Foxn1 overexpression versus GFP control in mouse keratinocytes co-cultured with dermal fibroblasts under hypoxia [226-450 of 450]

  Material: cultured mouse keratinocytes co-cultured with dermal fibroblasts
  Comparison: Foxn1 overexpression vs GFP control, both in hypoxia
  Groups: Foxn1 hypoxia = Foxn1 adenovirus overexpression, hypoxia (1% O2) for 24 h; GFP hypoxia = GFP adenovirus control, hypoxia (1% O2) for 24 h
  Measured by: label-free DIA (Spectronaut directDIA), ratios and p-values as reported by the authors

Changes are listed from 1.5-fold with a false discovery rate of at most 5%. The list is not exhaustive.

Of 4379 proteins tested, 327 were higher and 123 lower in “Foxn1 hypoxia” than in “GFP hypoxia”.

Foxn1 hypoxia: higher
Symbol	Protein	Factor
Ssbp3	Single-stranded DNA-binding protein 3	2.2×
Dohh	Deoxyhypusine hydroxylase	2.2×
Oxsm	3-oxoacyl-[acyl-carrier-protein] synthase, mitochondrial	2.2×
Tax1bp1	Tax1-binding protein 1 homolog	2.2×
Tcp11l2	T-complex protein 11-like protein 2	2.2×
Mad2l1bp	MAD2L1-binding protein	2.2×
Lactb	Serine beta-lactamase-like protein LACTB, mitochondrial	2.1×
Eaf1	ELL-associated factor 1	2.1×
Gltp	Glycolipid transfer protein	2.1×
Tprn	Taperin	2.1×
Acbd6	Acyl-CoA-binding domain-containing protein 6	2.1×
Llgl2	LLGL scribble cell polarity complex component 2	2.1×
Tpbg	Trophoblast glycoprotein	2.1×
Hadhb	Trifunctional enzyme subunit beta, mitochondrial	2.1×
Ddx6	Probable ATP-dependent RNA helicase DDX6	2.1×
Dnaaf5	Dynein axonemal assembly factor 5	2.1×
Dusp14	Dual specificity protein phosphatase 14	2.1×
Osbpl2	Oxysterol-binding protein-related protein 2	2×
Polr2a	DNA-directed RNA polymerase II subunit RPB1	2×
Rab27a	Ras-related protein Rab-27A	2×
Zfp36	mRNA decay activator protein ZFP36	2×
Mettl21A	Protein N-lysine methyltransferase METTL21A	2×
Ppfibp2	Liprin-beta-2	2×
Peds1	Plasmanylethanolamine desaturase 1	2×
Scarb2	Lysosome membrane protein 2	2×
Borcs6	BLOC-1-related complex subunit 6	2×
Dcun1d5	DCN1-like protein 5	2×
Pam16	Mitochondrial import inner membrane translocase subunit TIM16	2×
Ecpas	Proteasome adapter and scaffold protein ECM29	2×
Sqstm1	Sequestosome-1	1.9×
Bicdl2	BICD family-like cargo adapter 2	1.9×
Pus7	Pseudouridylate synthase 7 homolog	1.9×
Cebpb	CCAAT/enhancer-binding protein beta	1.9×
Mocos	Molybdenum cofactor sulfurase	1.9×
Evl	Ena/VASP-like protein	1.9×
Rcc2	Protein RCC2	1.9×
Impdh1	Inosine-5'-monophosphate dehydrogenase 1	1.9×
Ypel5	Protein yippee-like 5	1.9×
Elmo2	Engulfment and cell motility protein 2	1.9×
Sbno1	Protein strawberry notch homolog 1	1.9×
Sult2b1	Sulfotransferase 2B1	1.9×
Emd	Emerin	1.9×
Lypd3	Ly6/PLAUR domain-containing protein 3	1.9×
Phaf1	Phagosome assembly factor 1	1.9×
Hsdl2	Hydroxysteroid dehydrogenase-like protein 2	1.9×
Adipor2	Adiponectin receptor protein 2	1.9×
Retreg3	Reticulophagy regulator 3	1.9×
Cadm1	Cell adhesion molecule 1	1.9×
Cd82	CD82 antigen	1.9×
Sc5d	Lathosterol oxidase	1.9×
Ube2g1	Ubiquitin-conjugating enzyme E2 G1	1.9×
Llph	Protein LLP homolog	1.9×
Paf1	RNA polymerase II-associated factor 1 homolog	1.9×
Cnot8	CCR4-NOT transcription complex subunit 8	1.9×
Grpel1	GrpE protein homolog 1, mitochondrial	1.8×
Yap1	Transcriptional coactivator YAP1	1.8×
Epb41l4a	Band 4.1-like protein 4A	1.8×
Pithd1	PITH domain-containing protein 1	1.8×
Fam83g	Protein FAM83G	1.8×
Rbbp6	E3 ubiquitin-protein ligase RBBP6	1.8×
Tacc2	Transforming acidic coiled-coil-containing protein 2	1.8×
Akr7a2	Aflatoxin B1 aldehyde reductase member 2	1.8×
Dnajb4	DnaJ homolog subfamily B member 4	1.8×
Cemip2	Cell surface hyaluronidase	1.8×
Irf2bpl	Probable E3 ubiquitin-protein ligase IRF2BPL	1.8×
Cpd	Carboxypeptidase D	1.8×
Rcor1	REST corepressor 1	1.8×
Atn1	Atrophin-1	1.8×
Gtf2b	Transcription initiation factor IIB	1.8×
Gas7	Growth arrest-specific protein 7	1.8×
Ppp3ca	Protein phosphatase 3 catalytic subunit alpha	1.8×
Vsig10	V-set and immunoglobulin domain-containing protein 10	1.8×
Dnase1l3	Deoxyribonuclease gamma	1.8×
Cst3	Cystatin-C	1.8×
Arf4	ADP-ribosylation factor 4	1.8×
Il1rn	Interleukin-1 receptor antagonist protein	1.8×
Pmm1	Phosphomannomutase 1	1.8×
Usp16	Ubiquitin carboxyl-terminal hydrolase 16	1.8×
Zbtb1	Zinc finger and BTB domain-containing protein 1	1.8×
Ogdh	2-oxoglutarate dehydrogenase complex component E1	1.8×
Rnf2	E3 ubiquitin-protein ligase RING2	1.7×
Spint1	Kunitz-type protease inhibitor 1	1.7×
Nisch	Nischarin	1.7×
Higd1a	HIG1 domain family member 1A, mitochondrial	1.7×
Dgat1	Diacylglycerol O-acyltransferase 1	1.7×
Kifc3	Kinesin-like protein KIFC3	1.7×
Kctd12	BTB/POZ domain-containing protein KCTD12	1.7×
Rnft1	E3 ubiquitin-protein ligase RNFT1	1.7×
Mrps7	Small ribosomal subunit protein uS7m	1.7×
Coq9	Ubiquinone biosynthesis protein COQ9, mitochondrial	1.7×
Hspb8	Heat shock protein beta-8	1.7×
Ric1	Guanine nucleotide exchange factor subunit RIC1	1.7×
Marchf5	E3 ubiquitin-protein ligase MARCHF5	1.7×
Nudt3	Diphosphoinositol polyphosphate phosphohydrolase 1	1.7×
Acad9	Complex I assembly factor ACAD9, mitochondrial	1.7×
Atg9b	Autophagy-related protein 9B	1.7×
Iscu	Iron-sulfur cluster assembly enzyme ISCU	1.7×
Eloa	Elongin-A	1.7×
Stim2	Stromal interaction molecule 2	1.7×
Stk17b	Serine/threonine-protein kinase 17B	1.7×
Il33	Interleukin-33	1.7×
Txn2	Thioredoxin, mitochondrial	1.7×
Clybl	Citramalyl-CoA lyase, mitochondrial	1.7×
Sh3d21	SH3 domain-containing protein 21	1.7×
Wipi1	WD repeat domain phosphoinositide-interacting protein 1	1.7×
Gfm1	Elongation factor G, mitochondrial	1.7×
Tpd52l2	Tumor protein D54	1.7×
Gpr107	Protein GPR107	1.7×
Fyco1	FYVE and coiled-coil domain-containing protein 1	1.7×
Cox20	Cytochrome c oxidase assembly protein COX20, mitochondrial	1.7×
Aplf	Aprataxin and PNK-like factor	1.7×
Abcf1	ATP-binding cassette sub-family F member 1	1.7×
Ckb	Creatine kinase B-type	1.6×
Plbd2	Putative phospholipase B-like 2	1.6×
Aco2	Aconitate hydratase, mitochondrial	1.6×
Slc25a4	ADP/ATP translocase 1	1.6×
Tlcd3a	TLC domain-containing protein 3A	1.6×
H2-K1	H-2 class I histocompatibility antigen, K-B alpha chain	1.6×
Aldh1l2	Mitochondrial 10-formyltetrahydrofolate dehydrogenase	1.6×
Gak	Cyclin-G-associated kinase	1.6×
Fam162a	Protein FAM162A	1.6×
Usp46	Ubiquitin carboxyl-terminal hydrolase 46	1.6×
Plxdc2	Plexin domain-containing protein 2	1.6×
Lbr	Delta(14)-sterol reductase LBR	1.6×
Sucla2	Succinate--CoA ligase [ADP-forming] subunit beta, mitochondrial	1.6×
Suclg1	Succinate--CoA ligase [ADP/GDP-forming] subunit alpha, mitochondrial	1.6×
Tmed4	Transmembrane emp24 domain-containing protein 4	1.6×
Cox5b	Cytochrome c oxidase subunit 5B, mitochondrial	1.6×
Gba2	Non-lysosomal glucosylceramidase	1.6×
Ajuba	LIM domain-containing protein ajuba	1.6×
Bud31	Protein BUD31 homolog	1.6×
Megf6	Multiple epidermal growth factor-like domains protein 6	1.6×
Ndufv2	NADH dehydrogenase [ubiquinone] flavoprotein 2, mitochondrial	1.6×
Znf703	Zinc finger protein 703	1.6×
Acat1	Acetyl-CoA acetyltransferase, mitochondrial	1.6×
Irs1	Insulin receptor substrate 1	1.6×
M6pr	Cation-dependent mannose-6-phosphate receptor	1.6×
Cstf2t	Cleavage stimulation factor subunit 2 tau variant	1.6×
Atox1	Copper transport protein ATOX1	1.6×
Tbc1d2	TBC1 domain family member 2A	1.6×
Uqcr10	Cytochrome b-c1 complex subunit 9	1.6×
Mmut	Methylmalonyl-CoA mutase, mitochondrial	1.6×
Mrpl27	Large ribosomal subunit protein bL27m	1.6×
Acot13	Acyl-coenzyme A thioesterase 13	1.6×
Plekhf2	Pleckstrin homology domain-containing family F member 2	1.6×
Bcl2l13	Bcl-2-like protein 13	1.6×
Cab39	Calcium-binding protein 39	1.6×
Cdk13	Cyclin-dependent kinase 13	1.6×
Fabp5	Fatty acid-binding protein 5	1.6×
Atp2b4	Plasma membrane calcium-transporting ATPase 4	1.6×
Aldh4a1	Delta-1-pyrroline-5-carboxylate dehydrogenase, mitochondrial	1.6×
Smox	Spermine oxidase	1.6×
Ep300	Histone acetyltransferase p300	1.6×
Mrpl49	Large ribosomal subunit protein mL49	1.6×
Mrps17	Small ribosomal subunit protein uS17m	1.6×
Dstn	Destrin	1.6×
Baiap2l1	BAR/IMD domain-containing adapter protein 2-like 1	1.6×
Rps6ka3	Ribosomal protein S6 kinase alpha-3	1.6×
Bsdc1	BSD domain-containing protein 1	1.6×
Nup50	Nuclear pore complex protein Nup50	1.6×
Dap3	Small ribosomal subunit protein mS29	1.6×
Nsf	Vesicle-fusing ATPase	1.6×
Gcat	2-amino-3-ketobutyrate coenzyme A ligase, mitochondrial	1.6×
Acad11	Acyl-CoA dehydrogenase family member 11	1.6×
Slc32a1	Vesicular inhibitory amino acid transporter	1.6×
Sec62	Translocation protein SEC62	1.6×
Sh3glb1	Endophilin-B1	1.6×
Mlf2	Myeloid leukemia factor 2	1.6×
Dnajc21	DnaJ homolog subfamily C member 21	1.6×
Cpt2	Carnitine O-palmitoyltransferase 2, mitochondrial	1.6×
Rtn3	Reticulon-3	1.6×
Zpr1	Zinc finger protein ZPR1	1.6×
Zfand2b	AN1-type zinc finger protein 2B	1.6×
Kif21a	Kinesin-like protein KIF21A	1.6×
Oxsr1	Serine/threonine-protein kinase OSR1	1.6×
Ero1a	ERO1-like protein alpha	1.6×
Agap3	Arf-GAP with GTPase, ANK repeat and PH domain-containing protein 3	1.6×
Ppp1r10	Serine/threonine-protein phosphatase 1 regulatory subunit 10	1.6×
Ndufb5	NADH dehydrogenase [ubiquinone] 1 beta subcomplex subunit 5, mitochondrial	1.6×
Echs1	Enoyl-CoA hydratase, mitochondrial	1.6×
Elp2	Elongator complex protein 2	1.6×
Cln5	Bis(monoacylglycero)phosphate synthase CLN5	1.5×
Igfbp5	Insulin-like growth factor-binding protein 5	1.5×
Pak4	Serine/threonine-protein kinase PAK 4	1.5×
Slc25a20	Mitochondrial carnitine/acylcarnitine carrier protein	1.5×
Nrp2	Neuropilin-2	1.5×
Slc25a12	Electrogenic aspartate/glutamate antiporter SLC25A12, mitochondrial	1.5×
Slc39a7	Zinc transporter SLC39A7	1.5×
Smpdl3a	Cyclic GMP-AMP phosphodiesterase SMPDL3A	1.5×
Rab24	Ras-related protein Rab-24	1.5×
Romo1	Reactive oxygen species modulator 1	1.5×
Pgrmc2	Membrane-associated progesterone receptor component 2	1.5×
Ncoa3	Nuclear receptor coactivator 3	1.5×
Ptpn1	Tyrosine-protein phosphatase non-receptor type 1	1.5×
Gpx4	Phospholipid hydroperoxide glutathione peroxidase GPX4	1.5×
Nudt4	Diphosphoinositol polyphosphate phosphohydrolase 2	1.5×
Ubtf	Nucleolar transcription factor 1	1.5×
Epb41l3	Band 4.1-like protein 3	1.5×
Cyb5a	Cytochrome b5	1.5×
Dhrs7	Dehydrogenase/reductase SDR family member 7	1.5×
Efr3a	Protein EFR3 homolog A	1.5×
Reps1	RalBP1-associated Eps domain-containing protein 1	1.5×
Stx6	Syntaxin-6	1.5×
Ndufb4	NADH dehydrogenase [ubiquinone] 1 beta subcomplex subunit 4	1.5×
Ndufa13	NADH dehydrogenase [ubiquinone] 1 alpha subcomplex subunit 13	1.5×
Nqo1	NAD(P)H dehydrogenase [quinone] 1	1.5×
Bag3	BAG family molecular chaperone regulator 3	1.5×
Acsl1	Long-chain-fatty-acid--CoA ligase 1	1.5×
Ndufa2	NADH dehydrogenase [ubiquinone] 1 alpha subcomplex subunit 2	1.5×
Irf2bp2	Interferon regulatory factor 2-binding protein 2	1.5×
Glrx5	Glutaredoxin-related protein 5, mitochondrial	1.5×
Myo6	Unconventional myosin-VI	1.5×
Txndc15	Thioredoxin domain-containing protein 15	1.5×
Taco1	Translational activator of cytochrome c oxidase 1	1.5×

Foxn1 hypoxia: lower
Gene	Description	Factor
Clic3	Chloride intracellular channel protein 3	1.5×
Igf2r	Cation-independent mannose-6-phosphate receptor	1.5×
Map1b	Microtubule-associated protein 1B	1.5×
Dbn1	Drebrin	1.5×
Lamc1	Laminin subunit gamma-1	1.5×
Timp3	Metalloproteinase inhibitor 3	1.5×
Tbk1	Serine/threonine-protein kinase TBK1	1.5×
Unc13d	Protein unc-13 homolog D	1.5×
Eps8l1	Epidermal growth factor receptor kinase substrate 8-like protein 1	1.5×
Itga5	Integrin alpha-5	1.5×
Vps37b	Vacuolar protein sorting-associated protein 37B	1.5×